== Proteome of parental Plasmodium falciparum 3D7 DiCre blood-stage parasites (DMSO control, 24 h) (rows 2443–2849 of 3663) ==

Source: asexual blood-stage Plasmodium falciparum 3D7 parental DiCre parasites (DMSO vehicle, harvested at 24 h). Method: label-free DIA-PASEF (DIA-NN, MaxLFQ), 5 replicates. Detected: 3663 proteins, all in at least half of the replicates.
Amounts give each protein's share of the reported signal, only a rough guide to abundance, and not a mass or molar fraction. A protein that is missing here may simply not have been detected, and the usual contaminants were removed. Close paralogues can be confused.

rank	gene	description	abundance (ppm)	found in
2443	PF3D7_1329400	AMP deaminase	26	5/5
2444	PF3D7_0406500	NYN domain-containing protein, putative	26	5/5
2445	PF3D7_0212000	GDP-fructose:GMP antiporter, putative	26	5/5
2446	PF3D7_1030800	Calmodulin	26	4/5
2447	PF3D7_0530900	Formin 1	26	5/5
2448	PF3D7_1115200	Histone-lysine N-methyltransferase SET7	26	5/5
2449	PF3D7_0207100	Uncharacterized protein PF3D7_0207100	26	5/5
2450	PF3D7_1467600	Uncharacterized protein	26	5/5
2451	PF3D7_1335700	Conserved oligomeric Golgi complex subunit 3, putative	26	5/5
2452	PF3D7_0509900	Uncharacterized protein	26	5/5
2453	PF3D7_0609200	Citrate synthase-like protein, putative	26	5/5
2454	PF3D7_1469800	Uncharacterized protein	26	5/5
2455	PF3D7_0603200	Mitochondrial chaperone BCS1, putative	26	5/5
2456	PF3D7_0310200	Phd finger protein, putative	26	5/5
2457	PF3D7_1250200	CSC1-like protein, putative	26	5/5
2458	PF3D7_1440700	AP-3 complex subunit mu, putative	26	5/5
2459	PF3D7_0519500	CCR4 domain-containing protein 1, putative	26	5/5
2460	PF3D7_0108100	Uncharacterized protein	26	5/5
2461	PF3D7_0106900	2-C-methyl-D-erythritol 4-phosphate cytidylyltransferase, putative	26	5/5
2462	PF3D7_0512300	CDK-activating kinase assembly factor MAT1	26	5/5
2463	PF3D7_1029200	WD repeat-containing protein, putative	25	5/5
2464	PF3D7_1209300	Telomere repeat-binding zinc finger protein	25	5/5
2465	PF3D7_1362000	Cytochrome c oxidase subunit ApiCOX24, putative	25	5/5
2466	PF3D7_0320000	Protein phosphatase inhibitor 2	25	5/5
2467	PF3D7_1405100	GTPase-activating protein, putative	25	5/5
2468	PF3D7_1337400	Zinc finger protein, putative	25	5/5
2469	PF3D7_1427600	Magnesium transporter	25	5/5
2470	PF3D7_1428000	Uncharacterized protein	25	5/5
2471	PF3D7_1412900.1	Ubiquitin-conjugating enzyme E2, putative	25	5/5
2472	PF3D7_0409200	DDB1- and CUL4-associated factor 13	25	5/5
2473	PF3D7_0406000	Uncharacterized protein	25	5/5
2474	PF3D7_0802100	AP2 domain transcription factor, putative	25	5/5
2475	PF3D7_1128500	Fe-S cluster assembly protein, putative	25	5/5
2476	PF3D7_1458800	DNA-directed RNA polymerase III subunit RPC5, putative	25	5/5
2477	PF3D7_0502100	HCNGP-like protein	25	5/5
2478	PF3D7_1423200	Peptidyl-prolyl cis-trans isomerase	25	5/5
2479	PF3D7_1028700	Merozoite TRAP-like protein	25	5/5
2480	PF3D7_0604000	Uncharacterized protein	25	5/5
2481	PF3D7_0514100	DNA 3'-5' helicase	25	5/5
2482	PF3D7_1303000	ATP synthase-associated protein, putative	25	5/5
2483	PF3D7_1119400	HECT-type E3 ubiquitin transferase	25	5/5
2484	PF3D7_1443600	Gamma-tubulin complex component, putative	25	5/5
2485	PF3D7_0220300	Uncharacterized protein	25	5/5
2486	PF3D7_0916200	Uncharacterized protein	25	5/5
2487	PF3D7_1234000	Thioredoxin domain-containing protein	25	5/5
2488	PF3D7_1230900	non-specific serine/threonine protein kinase	25	5/5
2489	PF3D7_1003300	N-terminal acetyltransferase A complex catalytic subunit ARD1, putative	25	5/5
2490	PF3D7_1315500	Uncharacterized protein	25	5/5
2491	PF3D7_0906910	Tubulin-specific chaperone, putative	25	5/5
2492	PF3D7_0703100	Cytosolic iron-sulfur assembly component 2, putative	25	5/5
2493	PF3D7_0716400	Transcription initiation factor IIA subunit 1, putative	25	5/5
2494	PF3D7_1310300	Zinc finger protein, putative	25	5/5
2495	PF3D7_1305100	Protein AMR3	25	5/5
2496	PF3D7_0932100	Protein MAM3, putative	25	5/5
2497	PF3D7_1302900	Uncharacterized protein	25	5/5
2498	PF3D7_0109000	Photosensitized INA-labeled protein PHIL1	25	5/5
2499	PF3D7_0828500	Translation initiation factor eIF2B subunit alpha	25	5/5
2500	PF3D7_0625300	DNA polymerase 1, putative	25	5/5
2501	PF3D7_0503900	Phytanoyl-CoA dioxygenase	25	5/5
2502	PF3D7_1361700	Cytochrome c oxidase subunit 2, putative	24	5/5
2503	PF3D7_0627400	Mitochondrial import inner membrane translocase subunit TIM22	24	5/5
2504	PF3D7_1022900	CDGSH iron-sulfur domain-containing protein, putative	24	5/5
2505	PF3D7_1364000	Swt1-like HEPN domain-containing protein	24	5/5
2506	PF3D7_0321100	Uncharacterized protein	24	5/5
2507	PF3D7_0304900	Uncharacterized protein	24	5/5
2508	PF3D7_1225400	rRNA-processing protein, putative	24	5/5
2509	PF3D7_0610100	Pre-mRNA-splicing factor SLU7	24	5/5
2510	PF3D7_0405800	Uncharacterized protein	24	5/5
2511	PF3D7_0616000	pyridoxal kinase	24	5/5
2512	PF3D7_0720000	Exosome complex component CSL4, putative	24	5/5
2513	PF3D7_0502200	Protein Mpv17, putative	24	5/5
2514	PF3D7_0911400	NAA35-like N-terminal domain-containing protein	24	5/5
2515	PF3D7_1452300	Derlin	24	5/5
2516	PF3D7_1130600	tRNA:m(4)X modification enzyme TRM13	24	5/5
2517	PF3D7_1241100	Polyadenylation factor subunit 2, putative	24	5/5
2518	PF3D7_0213000	Uncharacterized protein	24	5/5
2519	PF3D7_1248600	GPI transamidase component PIG-S	24	5/5
2520	PF3D7_1455700	Asparagine-rich protein	24	5/5
2521	PF3D7_1019700	Uncharacterized protein	24	5/5
2522	PF3D7_0717600	Uncharacterized protein	24	5/5
2523	PF3D7_1304200.1	Magnesium transporter	24	5/5
2524	PF3D7_1019600	PH domain-containing protein	24	5/5
2525	PF3D7_1318300	Uncharacterized protein	24	5/5
2526	PF3D7_0905700.1	Autophagy-related protein 3, putative	24	5/5
2527	PF3D7_1107100	Nucleic acid binding protein, putative	24	5/5
2528	PF3D7_1346200	Nuclear import protein MOG1, putative	24	5/5
2529	PF3D7_0606100	Negative elongation factor E	24	5/5
2530	PF3D7_1032000	Ribosome maturation factor RimM, putative	24	5/5
2531	PF3D7_1317600	Uncharacterized protein	24	5/5
2532	PF3D7_1237100	Uncharacterized protein	24	5/5
2533	CERLI2	Rhoptry surface protein CERLI2	24	5/5
2534	PF3D7_0826600	SNARE protein, putative	24	4/5
2535	PF3D7_1355900	RWD domain-containing protein, putative	24	5/5
2536	ROPE	Repetitive organellar protein	24	5/5
2537	PF3D7_0718100	Exported serine/threonine protein kinase	24	5/5
2538	PF3D7_0925800	Armadillo repeat protein, putative	24	5/5
2539	PF3D7_1440000	Uncharacterized protein	24	5/5
2540	PF3D7_1470300	Uncharacterized protein	24	5/5
2541	PF3D7_1111000	NOL1/NOP2/Sun domain family member 4	24	5/5
2542	PF3D7_0730500	Uncharacterized protein	24	5/5
2543	PF3D7_1320400	Type I signal peptidase	24	5/5
2544	PF3D7_1342300	Tetratricopeptide repeat protein, putative	24	5/5
2545	PF3D7_0727100	Uncharacterized protein	24	5/5
2546	PFF0380w	Protein PFF0380w	23	5/5
2547	PF3D7_0110100	Selenocysteine-specific elongation factor, putative	23	5/5
2548	PF3D7_1238000	COPI associated protein, putative	23	5/5
2549	PF3D7_1327000	Uncharacterized protein	23	5/5
2550	PF3D7_1429900	DNA 3'-5' helicase	23	5/5
2551	PF3D7_0416900	Uncharacterized protein	23	5/5
2552	PF3D7_0405900	Apical sushi protein	23	5/5
2553	PF3D7_1247100	Uncharacterized protein	23	5/5
2554	PF3D7_0621500	Ribonuclease P/MRP protein subunit RPP1, putative	23	5/5
2555	PF3D7_1401300	Epoxide hydrolase 2	23	5/5
2556	PF3D7_0827800	SET domain protein, putative	23	5/5
2557	CRK2	Cyclin-dependent kinase 2 homolog	23	5/5
2558	PF45/48	Gametocyte surface protein P45/48	23	5/5
2559	PF3D7_0323600	BSD domain-containing protein	23	5/5
2560	PF3D7_1013900	Translation initiation factor eIF2B subunit delta	23	5/5
2561	PF3D7_1359900	Uncharacterized protein	23	5/5
2562	PF3D7_1439600	Cytochrome c oxidase subunit ApiCOX26, putative	23	5/5
2563	PF3D7_1024000	JAB1/MPN/MOV34 metalloenzyme domain-containing protein	23	5/5
2564	PF3D7_0600300	Rifin	23	5/5
2565	PF3D7_0716500	Amine oxidase domain-containing protein	23	5/5
2566	PF3D7_1368700	Mitochondrial carrier protein, putative	23	5/5
2567	PF3D7_1016700	Plasmodium RESA N-terminal domain-containing protein	23	5/5
2568	PF3D7_0816700	Trafficking protein particle complex subunit 2-like protein, putative	23	4/5
2569	PF3D7_1467900	Rab GTPase activator, putative	23	5/5
2570	PF3D7_0911200	Uncharacterized protein	23	5/5
2571	PF3D7_0614200	Cytosolic Fe-S cluster assembly factor NAR1, putative	23	5/5
2572	PF3D7_1107500	Prefoldin, putative	23	5/5
2573	PF3D7_0811900	RNA-binding protein, putative	23	5/5
2574	PF3D7_0629300	Phospholipase, putative	23	5/5
2575	PF3D7_0727000	Vacuolar protein sorting-associated protein 53, putative	23	5/5
2576	PF3D7_1463700	Cyclin 1	23	5/5
2577	PF3D7_0715500	ATP synthase subunit epsilon, mitochondrial, putative	23	5/5
2578	PF3D7_1216400	Uncharacterized protein	23	5/5
2579	ZIP1	Zinc transporter ZIP1	23	5/5
2580	PMRT1	Plasma membrane resident transporter 1	23	5/5
2581	PF3D7_1304700	Cyclin	23	5/5
2582	PF3D7_0422800	Serpentine receptor, putative	23	5/5
2583	PF3D7_0306700	ER membrane protein complex subunit 5, putative	23	5/5
2584	PF3D7_0412300	Phosphopantothenoylcysteine synthetase, putative	22	5/5
2585	PF3D7_0219900	Uncharacterized protein	22	5/5
2586	PF3D7_1009200	Ribonuclease, putative	22	5/5
2587	PF3D7_1116600	dolichyl-diphosphooligosaccharide--protein glycotransferase	22	5/5
2588	PF3D7_1302600	Deoxyhypusine hydroxylase	22	5/5
2589	PF3D7_0620700	DnaJ protein, putative	22	5/5
2590	PF3D7_0205700.2	RNA-binding protein, putative	22	5/5
2591	PF3D7_0809200	histone acetyltransferase	22	5/5
2592	PF3D7_1323800	Vacuolar protein sorting-associated protein 52, putative	22	5/5
2593	PF3D7_1448500	RFTS domain-containing protein	22	5/5
2594	PF3D7_1011100	Uncharacterized protein	22	5/5
2595	PF3D7_0908400	Uncharacterized protein	22	4/5
2596	PF3D7_0513500	Mitochondrial import inner membrane translocase subunit TIM16, putative	22	5/5
2597	PF3D7_1414100	Zinc finger protein, putative	22	5/5
2598	PF3D7_0712800	Erythrocyte membrane protein 1, PfEMP1	22	5/5
2599	PF3D7_1015000	FAD synthase	22	5/5
2600	PF3D7_0414600	Acylated pleckstrin-homology domain-containing protein, putative	22	5/5
2601	PF3D7_0916400	Uncharacterized protein	22	5/5
2602	PF3D7_1445000	Prolyl hydroxylase-like protein, putative	22	5/5
2603	PF3D7_0321700	Uncharacterized protein	22	5/5
2604	PF3D7_1253000	Gametocyte erythrocyte cytosolic protein	22	5/5
2605	PF3D7_1478100	Uncharacterized protein	22	5/5
2606	PF3D7_1402200	Cytochrome c oxidase subunit ApiCOX19, putative	22	5/5
2607	PF3D7_1220300	Cell cycle associated protein, putative	22	5/5
2608	PF3D7_1200900	Plasmodium RESA N-terminal domain-containing protein	22	5/5
2609	PF3D7_0914500	Uncharacterized protein	22	5/5
2610	PF3D7_1351700	Inner membrane complex protein 1f, putative	22	5/5
2611	PF3D7_0922400	aminodeoxychorismate synthase	22	5/5
2612	PF3D7_1443800	Pre-mRNA-splicing factor CWC24, putative	22	5/5
2613	PF3D7_0515300	phosphatidylinositol 3-kinase	22	5/5
2614	PF3D7_0828800	GPI-anchored micronemal antigen	22	5/5
2615	PF3D7_1031500	RNA helicase	22	5/5
2616	PF3D7_1349100	Nucleoside diphosphate hydrolase, putative	22	5/5
2617	CyRPA	Cysteine-rich protective antigen	22	5/5
2618	PF3D7_1467100	DNA-3-methyladenine glycosylase II	22	5/5
2619	PF3D7_0613900	Myosin E, putative	22	5/5
2620	PF3D7_1449300.1	B-related factor 1	22	5/5
2621	PF3D7_1028200	RING zinc finger protein, putative	21	5/5
2622	PF3D7_0703700	Uncharacterized protein	21	5/5
2623	PF3D7_1133600	Uncharacterized protein	21	5/5
2624	PF3D7_1203100	Uncharacterized protein	21	5/5
2625	PF3D7_0303400	Palmitoyltransferase	21	5/5
2626	PF3D7_0414200.1	Calmodulin	21	5/5
2627	PF3D7_0627200	Calmodulin	21	5/5
2628	PF3D7_1021700	Uncharacterized protein	21	5/5
2629	PF3D7_1025200	ATP synthase mitochondrial F1 complex assembly factor 2, putative	21	5/5
2630	PF3D7_1112100	Protein kinase domain-containing protein	21	5/5
2631	PF3D7_1453200	Uncharacterized protein	21	5/5
2632	PF3D7_1415900	Zinc finger protein, putative	21	5/5
2633	PF3D7_1126700	Autophagy-related protein 23, putative	21	5/5
2634	PF3D7_1427800	Exosome complex component RRP41	21	5/5
2635	PF3D7_0626900	Mitochondrial ribosomal protein L46, putative	21	5/5
2636	PF3D7_1448800	Appr-1-p processing domain protein	21	5/5
2637	PF3D7_1443200	Heptatricopeptide repeat-containing protein, putative	21	5/5
2638	PF3D7_0416500	Repressor of RNA polymerase III transcription MAF1	21	5/5
2639	PF3D7_0319000	P-type ATPase, putative	21	5/5
2640	PF3D7_1338000	LMBR1 domain-containing protein, putative	21	5/5
2641	PF3D7_1411300	DnaJ protein, putative	21	5/5
2642	PF3D7_0914900	BSD-domain protein, putative	21	5/5
2643	PF3D7_1221600	Protein TSSC1, putative	21	5/5
2644	PF3D7_1423300	Serine/threonine-protein phosphatase	21	5/5
2645	PF3D7_1327400	Uncharacterized protein	21	5/5
2646	PF3D7_1129500	A/G-specific adenine glycosylase, putative	21	5/5
2647	PF3D7_1242600	Protein farnesyltransferase/geranylgeranyltransferase type-1 subunit alpha	21	5/5
2648	PF3D7_1232400	CWC16 domain-containing protein, putative	21	5/5
2649	PF3D7_1139700	NADPH:adrenodoxin oxidoreductase, mitochondrial	21	5/5
2650	PF3D7_1412000	P1/s1 nuclease, putative	21	5/5
2651	PF3D7_1338900	Serine/threonine protein kinase, putative	21	5/5
2652	PF3D7_0917700	GPN-loop GTPase 2	21	5/5
2653	PF3D7_1358400	Uncharacterized protein	21	5/5
2654	PF3D7_0913600	Uncharacterized protein	21	5/5
2655	PF3D7_1433600	Signal peptidase complex subunit 1	21	5/5
2656	PF3D7_0416200	Uncharacterized protein	21	5/5
2657	PF3D7_1350400	Ubiquitin-activating enzyme E1, putative	21	5/5
2658	PF3D7_0908600	Putative tRNA (cytidine(32)/guanosine(34)-2'-O)-methyltransferase	21	5/5
2659	PF3D7_1307700	TOM1-like protein, putative	21	5/5
2660	PF3D7_0804400	Methionine aminopeptidase 1c, putative	21	5/5
2661	PF3D7_1138600	Beta-catenin-like protein 1, putative	21	5/5
2662	PF3D7_1428200	Major facilitator superfamily domain-containing protein, putative	21	5/5
2663	PF3D7_1243400	Uncharacterized protein	21	5/5
2664	PF3D7_1477700	Plasmodium RESA N-terminal domain-containing protein	21	5/5
2665	PF3D7_0801700	Sentrin-specific protease 2, putative	21	5/5
2666	PF3D7_1472800	HSP20-like chaperone, putative	21	5/5
2667	PF3D7_1360300	Uncharacterized protein	20	5/5
2668	PF3D7_1010900	PIH1 N-terminal domain-containing protein	20	5/5
2669	PF3D7_1323300	N-alpha-acetyltransferase 40	20	5/5
2670	PF3D7_1219900	Ribulose-phosphate 3-epimerase	20	5/5
2671	PF3D7_1449100	CLASP domain-containing protein, putative	20	5/5
2672	PF3D7_1015100	CWC16 domain-containing protein, putative	20	5/5
2673	PF3D7_1327600	Nicotinamide/nicotinic acid mononucleotide adenylyltransferase	20	5/5
2674	PF3D7_1146900	Protein YIPF	20	5/5
2675	PF3D7_0404600	Uncharacterized protein	20	5/5
2676	PF3D7_0102800	Seipin domain-containing protein, putative	20	5/5
2677	PF3D7_1220400	Debranching enzyme-associated ribonuclease, putative	20	5/5
2678	PF3D7_1251800	Uncharacterized protein	20	5/5
2679	PF3D7_0322700	Uncharacterized protein	20	5/5
2680	PF3D7_0808900	Rifin	20	5/5
2681	PF3D7_0202700	Octaprenyl pyrophosphate synthase	20	5/5
2682	PF3D7_0806200	Dpy-19-like C-mannosyltransferase, putative	20	5/5
2683	PF3D7_1470200	Uncharacterized protein	20	5/5
2684	PF3D7_0217600	Uncharacterized protein	20	5/5
2685	PF3D7_0729000	Signal recognition particle subunit SRP9	20	5/5
2686	PF3D7_1356600	Regulator of chromosome condensation, putative	20	5/5
2687	PF3D7_1436900	Bis(5'-adenosyl)-triphosphatase	20	5/5
2688	PF3D7_1303300	Uncharacterized protein	20	5/5
2689	PF3D7_0418600	Regulator of chromosome condensation, putative	20	5/5
2690	PF3D7_1136200	Uncharacterized protein	20	5/5
2691	PF3D7_0406700	Protein phosphatase 1 regulatory subunit 21 N-terminal domain-containing protein	20	5/5
2692	PF3D7_1467700	CHCH domain-containing protein	20	4/5
2693	PF3D7_0901700	Uncharacterized protein	20	4/5
2694	PF3D7_1413400	30S ribosomal protein S9, putative	20	5/5
2695	PF3D7_1220600	Uncharacterized protein	20	5/5
2696	PF3D7_0826300	SPRY domain, putative	20	5/5
2697	PF3D7_1229600	SAP domain-containing protein	20	5/5
2698	PF3D7_0503500	Protein kinase, putative	20	5/5
2699	PF3D7_1035500	Merozoite surface protein 6	20	5/5
2700	PF3D7_0933300	Uncharacterized protein	20	5/5
2701	PF3D7_0621700	RAP domain-containing protein	20	5/5
2702	PF3D7_0415200	Uncharacterized protein	20	5/5
2703	FP2B	Falcipain-2b	20	5/5
2704	PF3D7_1034800	Uncharacterized protein	20	5/5
2705	PF3D7_0719800	Uncharacterized protein	20	5/5
2706	GCalpha	Guanylate cyclase alpha	20	5/5
2707	PF3D7_0807400	Coenzyme Q-binding protein COQ10 homolog, mitochondrial	20	5/5
2708	PF3D7_1236300	Tetratricopeptide repeat protein	20	5/5
2709	PF3D7_1436200	Basal complex protein BCP1	19	5/5
2710	PF3D7_1412400	PIPK domain-containing protein	19	5/5
2711	PF3D7_0625700	Uncharacterized protein	19	4/5
2712	PF3D7_1248100	tRNA N(3)-methylcytidine methyltransferase	19	5/5
2713	PF3D7_0323100	Rab-GAP TBC domain-containing protein	19	5/5
2714	PF3D7_1039000	non-specific serine/threonine protein kinase	19	5/5
2715	PF3D7_1114700	non-specific serine/threonine protein kinase	19	5/5
2716	Q8III1		19	5/5
2717	PF3D7_0707800	RAP protein, putative	19	5/5
2718	PF3D7_0419900	Phosphatidylinositol 4-kinase, putative	19	5/5
2719	PF3D7_0610700	Transcription factor Pcc1	19	5/5
2720	PF3D7_1322500	Palmitoyltransferase	19	5/5
2721	PF3D7_1228700	Uncharacterized protein	19	5/5
2722	PF3D7_0631900	Stevor	19	5/5
2723	PF3D7_1243000	Syntaxin, Qa-SNARE family	19	5/5
2724	PF3D7_1406100	Tubby domain-containing protein, putative	19	5/5
2725	PF3D7_0924000	Patatin-like phospholipase, putative	19	5/5
2726	PF3D7_0815300	FAD-dependent monooxygenase, putative	19	5/5
2727	PF3D7_0622300	Vacuolar transporter chaperone, putative	19	5/5
2728	PF3D7_1353500	RNA polymerase II transcription factor B subunit 4, putative	19	5/5
2729	PF3D7_0314300	Derlin	19	5/5
2730	PF3D7_0518100	Protein AMR2	19	5/5
2731	PF3D7_0709400	Cg7 protein	19	5/5
2732	PF3D7_1125600	Uncharacterized protein	19	5/5
2733	PF3D7_1307900	Tripartite motif protein, putative	19	5/5
2734	PF3D7_1015400	RecQ mediated genome instability protein 1 OB-fold domain-containing protein	19	5/5
2735	PF3D7_1023000	Uncharacterized protein	19	5/5
2736	PF3D7_0725400	Uncharacterized protein	19	5/5
2737	PF3D7_1223500	Uncharacterized protein	19	5/5
2738	PF3D7_1345200	Rhomboid protease ROM6, putative	19	5/5
2739	DXR	1-deoxy-D-xylulose 5-phosphate reductoisomerase, apicoplastic	19	5/5
2740	PF3D7_0106200	EF hand domain-containing protein, putative	19	5/5
2741	PF3D7_0511300	MORN repeat protein, putative	19	5/5
2742	PF3D7_0601600	Tetratricopeptide repeat protein, putative	19	5/5
2743	PF3D7_0831200	DnaJ protein, putative	19	5/5
2744	PF3D7_1038100	GDP dissociation inhibitor, putative	19	5/5
2745	PF3D7_0416100	Glutamyl-tRNA(Gln) amidotransferase subunit A	19	5/5
2746	PF3D7_1437600	Uncharacterized protein	19	5/5
2747	PF3D7_1126100	Autophagy-related protein 7, putative	19	5/5
2748	PF3D7_0724600	Protein kinase, putative	19	5/5
2749	PF3D7_1243500	Vacuolar-sorting protein SNF7, putative	19	5/5
2750	PF3D7_1030700	RNA methyltransferase, putative	19	5/5
2751	PF3D7_1458500	Spindle assembly abnormal protein 4, putative	19	5/5
2752	PF3D7_0530700	Methyltransferase domain-containing protein	19	5/5
2753	PF3D7_1319100	Ubiquitin carboxyl-terminal hydrolase MINDY, putative	19	5/5
2754	PF3D7_1457900	Uncharacterized protein	19	5/5
2755	PF3D7_1450000	Serine/threonine protein kinase, putative	19	5/5
2756	PF3D7_1468200	Telomere length and silencing protein 1, putative	19	5/5
2757	PF3D7_1037600	DNA 3'-5' helicase	19	5/5
2758	PF3D7_1205400	Kelch domain-containing protein, putative	18	5/5
2759	PF10_0343	S-antigen protein	18	5/5
2760	PF3D7_1476200	Plasmodium RESA N-terminal domain-containing protein	18	5/5
2761	PF3D7_0604700	Glyoxalase I-like protein GILP	18	5/5
2762	PF3D7_1330700	GPI transamidase subunit PIG-U, putative	18	5/5
2763	PF3D7_1402100	tRNA pseudouridine(55) synthase	18	5/5
2764	PF3D7_0908800	Mitochondrial carrier protein, putative	18	5/5
2765	PF3D7_0416300	DNA helicase MCM9, putative	18	5/5
2766	PF3D7_1035400	Merozoite surface protein 3	18	5/5
2767	PF3D7_0704900	Peptide chain release factor 2	18	5/5
2768	PF3D7_0902000	non-specific serine/threonine protein kinase	18	5/5
2769	PF3D7_0707500	Uncharacterized protein	18	5/5
2770	PF3D7_1465100	Conserved oligomeric Golgi complex subunit 6, putative	18	5/5
2771	PF3D7_1450900	Acetyl-CoA acetyltransferase, putative	18	5/5
2772	PF3D7_1430400	Autophagy protein 5	18	5/5
2773	PF3D7_1245500	Uncharacterized protein	18	5/5
2774	PF3D7_1111900	ubiquitinyl hydrolase 1	18	5/5
2775	PF3D7_0609300	Uncharacterized protein	18	5/5
2776	PF3D7_1140300	P-loop containing nucleoside triphosphate hydrolase, putative	18	5/5
2777	PF3D7_0806000	AAA family ATPase, putative	18	5/5
2778	PF3D7_0628800	Glutamyl-tRNA(Gln) amidotransferase subunit B	18	5/5
2779	O96139		18	5/5
2780	PF3D7_0935400	Gametocyte development protein 1	18	5/5
2781	PF3D7_1452600	Mon2/Sec7/BIG1-like dimerisation and cyclophilin-binding domain-containing protein	18	5/5
2782	PF3D7_0602500	Geranylgeranyl transferase type-2 subunit beta	18	5/5
2783	PF3D7_0603000	SDE2-like domain-containing protein	18	5/5
2784	PF3D7_0525600	RNA methyltransferase, putative	18	5/5
2785	PF3D7_1232900	Nucleotidyltransferase, putative	18	5/5
2786	PF3D7_1243100	Zinc finger protein, putative	18	5/5
2787	PF3D7_1336400	RanBPM and CLTH-like protein, putative	18	5/5
2788	PF3D7_1250500	AP complex subunit sigma	18	5/5
2789	PF3D7_0627900	Ribonuclease P protein subunit p29, putative	18	5/5
2790	PF3D7_1321300	Uncharacterized protein	18	5/5
2791	PF3D7_1242000	Sulfhydryl oxidase	18	5/5
2792	PF3D7_1430600	Endonuclease/exonuclease/phosphatase family protein, putative	18	5/5
2793	PF3D7_1362400	Calpain	18	5/5
2794	PF3D7_0709200	Glutaredoxin-like protein	18	5/5
2795	PF3D7_0704800	Protein phosphatase PPM12, putative	18	5/5
2796	PF3D7_0726700	Uncharacterized protein	18	5/5
2797	PF3D7_0310000	50S ribosomal protein L9, apicoplast, putative	18	4/5
2798	PF3D7_0509600	asparagine--tRNA ligase	18	5/5
2799	CERLI1	Rhoptry surface protein CERLI1	17	4/5
2800	PF3D7_0526400	Uncharacterized protein	17	5/5
2801	PF3D7_1348600	Uncharacterized protein	17	5/5
2802	PF3D7_1450500	Uncharacterized protein	17	5/5
2803	PF3D7_1200800	non-specific serine/threonine protein kinase	17	5/5
2804	PF3D7_1440400	Zinc finger protein, putative	17	5/5
2805	PF3D7_0413800	50S ribosomal protein L10, putative	17	5/5
2806	PF3D7_0522200	Transcription initiation factor TFIID subunit 10, putative	17	5/5
2807	PF3D7_0713100	Pfmc-2TM Maurer's cleft two transmembrane protein	17	5/5
2808	PF3D7_1240000	3-hydroxyisobutyryl-CoA hydrolase	17	5/5
2809	PF3D7_1130000	Phosphoacetylglucosamine mutase, putative	17	5/5
2810	PF3D7_0809500	Histone acetyltransferase subunit NuA4, putative	17	5/5
2811	NTH1	Endonuclease III homolog	17	5/5
2812	PF3D7_0717100	Macro domain-containing protein	17	5/5
2813	PF3D7_1326900	KIF-binding protein	17	5/5
2814	PF3D7_0917100	DNA-(apurinic or apyrimidinic site) lyase	17	5/5
2815	PF3D7_1428100	WW domain-binding protein 11, putative	17	5/5
2816	PF3D7_0909700	FHA domain protein, putative	17	5/5
2817	PMIX	Plasmepsin IX	17	5/5
2818	PFF1365c	Putative E3 ubiquitin-protein ligase protein PFF1365c	17	5/5
2819	PF3D7_1346600	DUF6827 domain-containing protein	17	5/5
2820	PF3D7_0103100	Vacuolar protein sorting-associated protein 51, putative	17	5/5
2821	PF3D7_1020400	rRNA (Cytosine-C(5))-methyltransferase, putative	17	4/5
2822	PF3D7_0727500	mTERF domain-containing protein, putative	17	5/5
2823	PF3D7_1038800	RESA-like protein with PHIST and DnaJ domains	17	5/5
2824	PF3D7_1210000	50S ribosomal protein L1, apicoplast, putative	17	5/5
2825	PF3D7_0906300	Maf-like protein, putative	17	5/5
2826	PF3D7_1467200	WD repeat-containing protein 79, putative	17	5/5
2827	PF3D7_0318600	Cleavage and polyadenylation specificity factor, putative	17	5/5
2828	PF3D7_0908300.2	THH1/TOM1/TOM3 domain-containing protein	17	5/5
2829	PF3D7_0906000	Exoribonuclease II	17	5/5
2830	PF3D7_0802500	Inositol 5-phosphatase, putative	17	5/5
2831	PF3D7_0905200	Putative mitoferrin	17	5/5
2832	PF3D7_0622500	16S rRNA (uracil(1498)-N(3))-methyltransferase	17	5/5
2833	PF3D7_0618900.1	Phosphatidylinositol N-acetylglucosaminyltransferase subunit GPI1	17	5/5
2834	PF3D7_1362800	Uncharacterized protein	17	5/5
2835	PF3D7_1314300	MACRO domain-containing protein, putative	17	5/5
2836	PF3D7_0316400	CS domain-containing protein	17	5/5
2837	PF3D7_0520500	Phosphomethylpyrimidine kinase, putative	17	5/5
2838	PF3D7_1019500.1	Uncharacterized protein	17	5/5
2839	PF3D7_0102600	non-specific serine/threonine protein kinase	17	5/5
2840	PF3D7_1324000	Asparagine synthase	17	5/5
2841	PF3D7_1024600	RAP protein, putative	17	5/5
2842	PF3D7_1024200	RNA-binding protein, putative	17	5/5
2843	PF3D7_1348300	Elongation factor Tu, putative	17	5/5
2844	PF3D7_1245300	NEDD8-conjugating enzyme UBC12, putative	17	5/5
2845	PF3D7_1413800	2-(3-amino-3-carboxypropyl)histidine synthase subunit 1	17	5/5
2846	PF3D7_0503000	Large ribosomal subunit protein bL28c	17	5/5
2847	PF3D7_1350300	Uncharacterized protein	17	5/5
2848	PF3D7_1402400	Zinc finger protein, putative	16	5/5
2849	PF3D7_1001800	Plasmodium RESA N-terminal domain-containing protein	16	5/5